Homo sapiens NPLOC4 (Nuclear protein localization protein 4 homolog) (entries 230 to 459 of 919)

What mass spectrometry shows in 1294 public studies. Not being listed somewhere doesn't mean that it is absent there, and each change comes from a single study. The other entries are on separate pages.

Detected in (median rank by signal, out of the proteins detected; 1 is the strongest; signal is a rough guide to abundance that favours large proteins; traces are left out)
  HFF-1 cells (Homo sapiens with Monkeypox virus); rank 940 of 3000 (1 study)
  iPSC-derived myoblasts; rank 1300 of 5700 (1 study)
  pancreatic neuroendocrine neoplasm; rank 1400 of 7000 (1 study)
  PEO1 cells; rank 1400 of 6300 (1 study)
  DKFZ-BT66 cells; rank 1300 of 5700 (1 study)
  GP2d cells; rank 1400 of 6200 (1 study)
  MIA PaCa-2 cells; rank 1200 of 5200 (12 studies, middle half 1000 to 1500)
  DU145 cells; rank 1400 of 6200 (2 studies, 1100 to 1600)
  KG-1a cells; rank 1300 of 6000 (1 study)
  HMy2.C1R cells; rank 1500 of 7700 (1 study)
  left atrium; rank 1300 of 5300 (1 study)
  type 2 skeletal muscle fibers; rank 760 of 1900 (1 study)
  midbrain organoids; rank 1200 of 4400 (2 studies, 1100 to 1200)
  RD cells; rank 1500 of 7700 (2 studies, 1400 to 1700)
  WPMY-1 cells; rank 960 of 3100 (1 study)
  pancreatic tumor; rank 1600 of 8200 (2 studies, 1400 to 1800)
  myoblasts; rank 1000 of 3400 (1 study)
  PSN1 cells; rank 1600 of 8900 (1 study)
  platelets; rank 1000 of 3300 (6 studies, 560 to 1500)
  HL-60 cells; rank 1300 of 5700 (3 studies, 1300 to 1700)
  SK-N-SH cells (Homo sapiens with Severe acute respiratory syndrome coronavirus 2); rank 1200 of 4600 (1 study)
  MDA-MB-468 cells; rank 1300 of 5600 (5 studies, 910 to 1800)
  HGEK-16 gingival keratinocytes (Homo sapiens with Aggregatibacter aphrophilus with Aggregatibacter actinomycetemcomitans); rank 1000 of 3300 (1 study)
  T-REx-293 cells; rank 1500 of 7100 (2 studies, 1400 to 1600)
  ABC-1 cells; rank 1000 of 3300 (1 study)
  BEAS-2B cells; rank 1300 of 5200 (2 studies, 730 to 1800)
  HCA2 fibroblasts; rank 790 of 2000 (1 study)
  bone marrow plasma cells; rank 1300 of 4900 (2 studies, 1100 to 1400)
  MDA-MB-231-LM2 cells; rank 1300 of 5600 (1 study)
  medulloblastoma; rank 1600 of 7700 (2 studies, 1500 to 1600)
  Jurkat cells; rank 1400 of 5900 (18 studies, middle half 1100 to 1600)
  H1299 cells; rank 1500 of 7300 (3 studies, 1100 to 2200)
  memory T cells; rank 1300 of 5500 (1 study)
  embryoid bodies; rank 1500 of 7200 (1 study)
  CD34+ bone marrow cells; rank 1100 of 4100 (1 study)
  glioblastoma stem cells; rank 970 of 2900 (2 studies, 880 to 1100)
  HEK293 Flp-In cells; rank 1700 of 8400 (1 study)
  NCI-H1975 cells; rank 1300 of 5500 (2 studies, 1100 to 1600)
  SD-1 cells; rank 1400 of 5700 (1 study)
  Hs 578T cells; rank 1400 of 5600 (2 studies, 750 to 2000)
  SW620 cells; rank 1500 of 6700 (4 studies, 1100 to 2100)
  umbilical vein endothelial cells; rank 1300 of 5400 (5 studies, 550 to 2100)
  NT2 cells; rank 1400 of 6100 (2 studies, 1300 to 1500)
  left atrial appendage; rank 840 of 2200 (1 study)
  embryonic stem cells; rank 1500 of 7200 (5 studies, 1000 to 2100)
  heart left ventricle; rank 1200 of 4300 (4 studies, 1100 to 2000)
  fibroblasts (Homo sapiens with Murine respirovirus); rank 1600 of 7300 (1 study)
  pericytes (Homo sapiens with Human immunodeficiency virus 1 with Severe acute respiratory syndrome coronavirus 2); rank 1500 of 6500 (1 study)
  meibomian gland carcinoma cells; rank 1100 of 3800 (1 study)
  lung adenocarcinoma cells; rank 1500 of 7100 (2 studies, 760 to 2300)
  organotypic epidermis; rank 1500 of 6700 (1 study)
  myoblasts (Homo sapiens with Zika virus); rank 1000 of 3300 (1 study)
  Hep3B2.1-7 cells; rank 1500 of 6600 (1 study)
  ECRF24 cells; rank 1100 of 3300 (1 study)
  K562 cells; rank 1400 of 6000 (22 studies, middle half 1200 to 1900)
  Merkel cell carcinoma xenograft tumor (Homo sapiens with Mus musculus); rank 1900 of 11000 (1 study)
  cytotrophoblast progenitor cells; rank 990 of 2900 (1 study)
  A431/CCKBR cells; rank 1100 of 3500 (1 study)
  metastatic pancreatic ductal adenocarcinoma tumor; rank 1500 of 7000 (1 study)
  prefrontal cortex; rank 1300 of 5000 (2 studies, 850 to 1700)
  neural progenitor cells; rank 1500 of 6500 (4 studies, 810 to 2000)
  Hs68 cells; rank 620 of 1200 (1 study)
  stem cell-derived islets; rank 1300 of 4700 (1 study)
  A1847 cells; rank 1200 of 4400 (1 study)
  PL-21 cells; rank 1400 of 5700 (1 study)
  THP-1 macrophages (Homo sapiens with Vaccinia virus); rank 1600 of 7200 (1 study)
  HaCaT cells; rank 1400 of 5800 (5 studies, 1200 to 2400)
  renal proximal tubular epithelial cells (Homo sapiens with BK polyomavirus); rank 1600 of 7500 (1 study)
  SGBS preadipocytes; rank 940 of 2600 (1 study)
  293T cells (Homo sapiens with Severe acute respiratory syndrome coronavirus 2); rank 1600 of 7600 (1 study)
  SNU-423 cells; rank 1500 of 6600 (1 study)
  SIG-M5 cells; rank 1400 of 5800 (1 study)
  KG-1 cells; rank 1500 of 6000 (1 study)
  T2 cells; rank 1300 of 4700 (1 study)
  left ventricle; rank 1300 of 5000 (5 studies, 1200 to 2100)
  iPSC-derived cardiomyocytes; rank 1400 of 6000 (7 studies, 1100 to 2300)
  Ramos cells; rank 1400 of 5500 (4 studies, 1200 to 2100)
  OV231 cells; rank 1600 of 7200 (1 study)
  iPSC-derived cardiac cells; rank 1600 of 6800 (1 study)
  NB4 cells; rank 1300 of 4900 (2 studies, 1300 to 1400)
  AC16 cells (Homo sapiens with Severe acute respiratory syndrome coronavirus 2); rank 1200 of 4400 (1 study)
  liver spheroids; rank 1500 of 5900 (1 study)
  PC-3 cells; rank 1400 of 5200 (9 studies, middle half 1100 to 1700)
  triple-negative breast cancer cells; rank 900 of 2300 (1 study)
  lung microvascular endothelial cells; rank 1300 of 4600 (1 study)
  hippocampus; rank 1200 of 4200 (3 studies, 1100 to 2100)
  UT-7 cells; rank 1500 of 5900 (1 study)
  type 1 skeletal muscle fibers; rank 830 of 1900 (1 study)
  CHP-212 cells; rank 840 of 1900 (1 study)
  MO3.13 cells; rank 940 of 2400 (2 studies, 800 to 1100)
  pericytes (Homo sapiens with Severe acute respiratory syndrome coronavirus 2); rank 1500 of 6500 (1 study)
  renal proximal tubular epithelial cells; rank 1700 of 7500 (1 study)
  BT-20 cells; rank 1500 of 6000 (2 studies, 1200 to 1700)
  Huh7 cells; rank 1600 of 7200 (11 studies, middle half 1400 to 2100)
  HGEK-16 gingival keratinocytes (Homo sapiens with Aggregatibacter aphrophilus); rank 1100 of 3300 (1 study)
  brain microvascular endothelial cells; rank 1300 of 4900 (5 studies, 660 to 1800)
  D283 Med cells; rank 1900 of 9600 (1 study)
  QBI-293 cells; rank 1600 of 7000 (1 study)
  hESC-derived organoids; rank 1600 of 7200 (1 study)
  Ishikawa cells; rank 1400 of 5400 (2 studies, 1000 to 1800)
  soleus muscle; rank 1300 of 4700 (2 studies, 1200 to 1400)
  SCC61 cells; rank 1100 of 3300 (1 study)
  A2780 cells; rank 1500 of 6100 (4 studies, 1000 to 1700)
  Huh1 cells; rank 1500 of 5900 (2 studies, 1200 to 1800)
  head and neck squamous cell carcinoma tumor; rank 1900 of 9200 (1 study)
  SCC13 cells; rank 1300 of 4400 (1 study)
  OECM-1 cells; rank 1600 of 6700 (1 study)
  dermal fibroblasts; rank 1400 of 5300 (10 studies, middle half 1100 to 1500)
  HepG2 cells; rank 1500 of 5800 (21 studies, middle half 1200 to 2000)
  VM-Cub-1 cells; rank 960 of 2400 (1 study)
  podocytes; rank 1000 of 2700 (2 studies)
  SUM159PT cells; rank 1500 of 5600 (5 studies, 760 to 2100)
  N/TERT keratinocytes; rank 1300 of 4700 (1 study)
  BLM cells; rank 1700 of 7700 (1 study)
  mature monocyte-derived dendritic cells (Homo sapiens with human herpesvirus 1); rank 1200 of 3800 (1 study)
  SK-N-SH cells (Homo sapiens with West Nile virus); rank 1100 of 3200 (1 study)
  Expi293F cells; rank 1100 of 3400 (1 study)
  CD8+ CAR-T cells; rank 1600 of 6400 (1 study)
  SNU-C5 cells (Homo sapiens with Escherichia coli); rank 1900 of 9100 (1 study)
  astrocytes; rank 1200 of 4000 (3 studies, 1200 to 1500)
  HFFF-TERT fibroblasts (Homo sapiens with Vaccinia virus); rank 1600 of 6900 (2 studies, 1400 to 1900)
  Calu-3 cells; rank 1700 of 7400 (2 studies, 1500 to 1900)
  UM-UC-3 cells; rank 1300 of 4100 (2 studies, 950 to 1600)
  urothelial cells; rank 1700 of 7500 (1 study)
  monocyte-derived mature dendritic cells (Homo sapiens with Human alphaherpesvirus 2); rank 1200 of 3900 (1 study)
  U937 cells; rank 1500 of 5800 (5 studies, 990 to 2000)
  dorsolateral prefrontal cortex; rank 1100 of 2800 (1 study)
  HGEK-16 gingival keratinocytes; rank 1100 of 3100 (1 study)
  induced neurons; rank 1600 of 6700 (4 studies, 490 to 2100)
  choroid plexus organoids; rank 1600 of 6300 (1 study)
  SNU-387 cells; rank 1600 of 6300 (2 studies, 1200 to 2000)
  HFFF2 cells; rank 1600 of 6700 (1 study)
  Tig120 fibroblasts; rank 1200 of 3500 (1 study)
  HFFF-TERT fibroblasts; rank 1700 of 6900 (2 studies, 1300 to 2000)
  skin fibroblasts; rank 1300 of 4100 (9 studies, middle half 1200 to 1500)
  endometrial organoids; rank 650 of 1100 (1 study)
  induced pluripotent stem cells; rank 1700 of 7300 (17 studies, middle half 1600 to 2000)
  kidney tubules; rank 1400 of 5000 (1 study)
  OCI-AML5 cells; rank 1500 of 5900 (1 study)
  fibroblasts (Homo sapiens with Human betaherpesvirus 5); rank 1700 of 6900 (1 study)
  urothelial cells (Homo sapiens with BK polyomavirus); rank 1700 of 7500 (1 study)
  pheochromocytoma cells; rank 1200 of 3600 (1 study)
  CD4+ T cells; rank 1800 of 7700 (3 studies, 600 to 2600)
  SNU-C5 cells; rank 1800 of 8000 (1 study)
  HCC1937 cells; rank 1300 of 4100 (1 study)
  microglia; rank 1700 of 7200 (1 study)
  colon cancer cells; rank 1600 of 6100 (1 study)
  valve interstitial cells; rank 1800 of 7600 (1 study)
  fibroblasts; rank 1500 of 5700 (6 studies, 1200 to 2200)
  OCI-AML2 cells; rank 1600 of 6100 (1 study)
  OVCAR-3 cells; rank 1900 of 8700 (2 studies, 1300 to 2500)
  skeletal muscle myotubes; rank 1200 of 3400 (2 studies, 1100 to 1300)
  MCF-7 cells; rank 1400 of 4600 (30 studies, middle half 1100 to 1800)
  monocyte-derived mature dendritic cells (Homo sapiens with Human alphaherpesvirus 1); rank 1300 of 3900 (1 study)
  bone marrow mesenchymal progenitor cells; rank 1200 of 3500 (1 study)
  NT2-D1 cells; rank 1400 of 4800 (1 study)
  cardiac organoids; rank 1500 of 5200 (2 studies, 950 to 2000)
  myospheres; rank 1000 of 2500 (1 study)
  OKF6/TERT1 cells; rank 1300 of 4100 (1 study)
  HFE cells; rank 840 of 1700 (1 study)
  carotid artery; rank 960 of 2200 (1 study)
  QH cells; rank 1200 of 3500 (1 study)
  H460 cells; rank 1400 of 4800 (2 studies, 1300 to 1500)
  H9 embryonic stem cells; rank 1400 of 4600 (1 study)
  SU.86.86 cells; rank 1800 of 7900 (1 study)
  HGEK-16 gingival keratinocytes (Homo sapiens with Aggregatibacter actinomycetemcomitans); rank 1200 of 3300 (1 study)
  SK-MEL-147 cells; rank 1800 of 8000 (1 study)
  A549-ACE2 cells (Homo sapiens with Severe acute respiratory syndrome-related coronavirus); rank 1600 of 5700 (1 study)
  sperm; rank 1300 of 4000 (7 studies, 1100 to 1700)
  SK-N-SH cells (Homo sapiens with Japanese encephalitis virus); rank 1200 of 3200 (1 study)
  SK-BR-3 cells; rank 1600 of 5600 (3 studies, 1500 to 1800)
  ACH-3P cells; rank 1100 of 2600 (1 study)
  blood platelets; rank 1100 of 2600 (4 studies, 800 to 1500)
  HT-1080 cells; rank 1400 of 4600 (4 studies, 1400 to 1600)
  lymphoblastoid cells; rank 1300 of 3600 (2 studies, 850 to 1700)
  UMRC-2 cells; rank 1000 of 2400 (1 study)
  coronary artery smooth muscle cells; rank 1300 of 3600 (2 studies, 1200 to 1400)
  monocytes; rank 1300 of 3900 (1 study)
  patient-derived glioblastoma cells; rank 1300 of 4100 (1 study)
  OVSAHO cells; rank 1500 of 5000 (1 study)
  SK-N-BE(2) cells (Homo sapiens with Human alphaherpesvirus 3); rank 1600 of 5600 (1 study)
  HFE145 cells; rank 1000 of 2400 (1 study)
  Caki-2 cells; rank 1200 of 3300 (1 study)
  NCI-H1650 cells; rank 1200 of 3300 (1 study)
  nasal mucosa; rank 1300 of 4000 (1 study)
  chronic lymphocytic leukemia cells; rank 1300 of 3800 (3 studies, 980 to 1700)
  pancreatic islets; rank 1400 of 4700 (3 studies, 1400 to 2600)
  cortical organoids; rank 1500 of 4900 (4 studies, 1100 to 2000)
  right ventricle myocardium; rank 1100 of 2600 (1 study)
  cerebral organoids; rank 1600 of 5400 (9 studies, middle half 1300 to 1800)
  left ventricle myocardium; rank 1100 of 2700 (2 studies)
  urothelial tumoroids; rank 1300 of 3800 (1 study)
  premotor cortex; rank 1300 of 3700 (1 study)
  tumor pericytes; rank 1600 of 5600 (1 study)
  SK-N-SH cells; rank 1200 of 3300 (1 study)
  SKM-1 cells; rank 1700 of 6000 (1 study)
  PANC-1 and stellate cell co-culture; rank 1000 of 2200 (1 study)
  CD4+CCR6+ T cells; rank 1500 of 5000 (1 study)
  SK-HEP-1 cells; rank 1300 of 3600 (1 study)
  2102Ep cells; rank 1200 of 3200 (1 study)
  EGI-1 cells; rank 1600 of 5800 (1 study)
  monocyte-derived mature dendritic cells; rank 1300 of 3900 (1 study)
  cultured breast cell line; rank 1800 of 6900 (1 study)
  T47D cells; rank 1400 of 4300 (8 studies, middle half 1200 to 1600)
  differentiated SH-SY5Y cells; rank 780 of 1300 (1 study)
  keratinocytes; rank 1400 of 4100 (6 studies, 1200 to 2200)
  NCI-H23 cells; rank 1600 of 5400 (2 studies, 1300 to 1900)
  IMR-32 cells; rank 1200 of 3200 (1 study)
  Caco-2 cells (Homo sapiens with Severe acute respiratory syndrome coronavirus 2); rank 1500 of 5100 (4 studies, 1200 to 2200)
  HEK293T cells; rank 1600 of 5400 (43 studies, middle half 1300 to 1900)
  mature monocyte-derived dendritic cells; rank 1300 of 3800 (1 study)
  teratoma; rank 1300 of 3400 (1 study)
  KBM-7 cells; rank 1900 of 7500 (1 study)
  T-ALL cells; rank 1900 of 7500 (1 study)
  BT40 cells; rank 1500 of 4600 (1 study)
  HEK293A cells; rank 1400 of 4400 (1 study)
  TEX cells; rank 1800 of 6800 (1 study)
  leukemic stem/progenitor cells; rank 1900 of 7800 (1 study)
  stem cell-derived cardiomyocyte aggregates; rank 1400 of 4000 (1 study)
  stem cell-derived cerebral organoids; rank 1600 of 5600 (1 study)
  cerebral cortex; rank 1600 of 5500 (4 studies, 1500 to 3100)
  induced regulatory T cells; rank 1300 of 3500 (1 study)
  ERα-CALUX cells; rank 1500 of 4700 (1 study)
  activated CD4+ T cells; rank 1300 of 3400 (1 study)
  ovarian tumor; rank 1900 of 7300 (3 studies, 1800 to 2700)
  HAP1 cells; rank 1800 of 7000 (12 studies, middle half 1200 to 2300)
  HEK293 cells; rank 1700 of 5700 (50 studies, middle half 1300 to 2000)
  bone marrow mesenchymal stromal cells; rank 1500 of 4800 (2 studies, 1000 to 2000)
  urinary bladder; rank 1500 of 4600 (1 study)
  BJ fibroblasts; rank 1100 of 2500 (1 study)